## Phosphoenolpyruvate carboxykinase (ATP) (pckA), Escherichia coli

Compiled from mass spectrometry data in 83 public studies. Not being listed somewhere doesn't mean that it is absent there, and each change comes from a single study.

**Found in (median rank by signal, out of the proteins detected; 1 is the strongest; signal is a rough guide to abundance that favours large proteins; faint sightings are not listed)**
cultured cells (Escherichia coli with Piromyces finnis)	rank 39 of 1600 (1 study)
adhered cells	rank 43 of 1000 (1 study)
biofilm	rank 78 of 2100 (2 studies, 53 to 100)
cultured cells (Escherichia coli with Escherichia virus T7)	rank 130 of 2700 (1 study)
cultured cells	rank 140 of 1600 (66 studies, middle half 89 to 280)
cultured cells (Escherichia coli with Escherichia phage hildybeyeler)	rank 200 of 2400 (1 study)
cultured cells (Escherichia coli with Eggerthella lenta)	rank 190 of 1300 (1 study)
biofilm (Proteus mirabilis with Escherichia coli with Enterococcus faecalis)	rank 960 of 5700 (1 study)
biofilm (Proteus mirabilis with Escherichia coli)	rank 1100 of 5300 (1 study)
SNU-C5 cells (Homo sapiens with Escherichia coli)	rank 4100 of 9100 (1 study)

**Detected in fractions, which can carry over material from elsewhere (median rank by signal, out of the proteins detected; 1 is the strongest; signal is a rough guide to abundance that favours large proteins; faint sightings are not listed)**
cultured cells, Tris-soluble fraction	rank 61 of 830 (1 study)
culture medium (Escherichia phage lambda with Escherichia coli)	rank 160 of 1500 (1 study)
cultured cells, insoluble fraction	rank 150 of 1100 (3 studies, 110 to 230)
cultured cells, 20S particles	rank 160 of 1100 (1 study)
cultured cells, 30S ribosomal particles	rank 180 of 1000 (1 study)
cultured cells, cell surface	rank 150 of 700 (1 study)
cultured cells, 40S particles	rank 250 of 1000 (1 study)
cultured cells, soluble high molecular weight fraction	rank 410 of 1800 (1 study)
cultured cells, soluble fraction	rank 570 of 2100 (1 study)

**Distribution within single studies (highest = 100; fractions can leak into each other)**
fractions of cultured cells: Tris-soluble fraction 100, Tris/Triton X-100-soluble fraction 1

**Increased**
Escherichia coli K-12 cells; norvaline added vs no addition, editing-deficient IleRS with clpB deletion: 1.5-fold (n=4)
Escherichia coli K-12 cells; norvaline added vs no addition, editing-deficient IleRS: 1.6-fold (n=4)
Escherichia coli K-12 DH5α cells grown in M9LB medium; exponential phase vs lag phase: 1.4-fold (n=3)
OOPS interphase (protein-RNA adducts) from UV-cross-linked Escherichia coli K-12 DH5α cells grown in M9LB medium; exponential phase vs lag phase: 1.4-fold (n=3)
Escherichia coli K-12 MG1655 cultures in minimal medium; 0.45 mM glyphosate from start (chronic) vs vehicle control: 1.7-fold (n=3)
Escherichia coli K-12 MG1655 cultures in minimal medium; 0.95 mM glyphosate from start (chronic) vs vehicle control: 1.7-fold (n=3)
Escherichia coli K-12 MG1655 cultures in minimal medium; 0.95 mM glyphosate added at 4 h (acute) vs vehicle control: 1.6-fold (n=3)
engineered formatotrophic Escherichia coli K4 strains carrying the mevalonate pathway plasmid; evolved K4Me2 vs K4e parental strain, during mevalonate production: 2.8-fold (n=4)
engineered formatotrophic Escherichia coli K4 strains; evolved K4Me1 vs K4e parental strain: 2.3-fold (n=3)
engineered formatotrophic Escherichia coli K4 strains; evolved K4Me2 vs K4e parental strain: 2.5-fold (n=3)
Escherichia coli BW25113 cells grown in M9 minimal medium; glucose plus casamino acids vs glucose only, wild type: 3.1-fold (n=3)
Escherichia coli BW25113 cells grown in M9 minimal medium; glucose plus casamino acids vs glucose only, argR deletion: 2.5-fold (n=3)
Escherichia coli cells grown in M9 minimal medium; glucose plus casamino acids vs glucose only, strain LY177: 3.1-fold (n=3)
engineered E. coli strain MX203 cultures; 0.05 mM IPTG vs no IPTG, phaB plasmid: 1.7-fold (n=3)
engineered E. coli strain MX203 cultures; 0.5 mM IPTG vs no IPTG, phaB plasmid: 1.6-fold (n=3)
human SNU-C5 colorectal cancer cells; EPEC-0 infection (2 h) vs uninfected: 4.3-fold (n=2)
human SNU-C5 colorectal cancer cells; EPEC-1 infection (2 h) vs uninfected: 23-fold (n=2)
human SNU-C5 colorectal cancer cells; EPEC-2 infection (2 h) vs uninfected: 17-fold (n=2)
human SNU-C5 colorectal cancer cells; EPEC-1 TirAA infection (2 h) vs uninfected: 26-fold (n=2)

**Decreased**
Escherichia coli W3110 Δrha cells carrying a rhamnose-inducible expression vector, grown in LB; periplasmic hGH production (DsbA signal peptide) vs empty vector: 2.2-fold (n=3)
Escherichia coli W3110 Δrha cells carrying a rhamnose-inducible expression vector, grown in LB; periplasmic hGH production (OmpA signal peptide) vs empty vector: 2.1-fold (n=3)
uropathogenic Escherichia coli CFT073 cells grown in MOPS glucose minimal medium; aerobic vs anaerobic growth, wild type: 1.7-fold (n=3)
Escherichia coli K-12 MG1655 cells grown in MOPS glucose minimal medium; aerobic vs anaerobic growth, wild type: 1.6-fold (n=3)
Escherichia coli K-12 cells growing in LB; 90 min outgrowth vs stationary phase (0 min): 5.3-fold (n=2)
Escherichia coli K-12 MG1655 cells grown in Gutnick minimal medium and nitrogen-starved for 24 h; sdsR deletion vs wild type: 1.7-fold (n=3)
Escherichia coli ATCC 25922 grown to early stationary phase in Mueller-Hinton broth; nitroxoline-resistant mutant M10 vs wild type: 3.7-fold (n=4)

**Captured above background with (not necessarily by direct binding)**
pull-downs from Escherichia coli MG1655 lysate with immobilized DXPS-ABP 1 adducts; DXPS-ABP 1 adduct pull-down vs biotin control: 2.7-fold (n=3, technical repeats)

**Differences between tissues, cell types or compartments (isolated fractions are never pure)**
Escherichia coli K-12 MG1655 cells grown in LB to early stationary phase; Tris/Triton X-100-soluble fraction vs Tris-soluble fraction: 59-fold lower (n=3)
Escherichia coli cultured cells; outer membrane vesicles vs parent whole bacteria: 56-fold lower (n=3)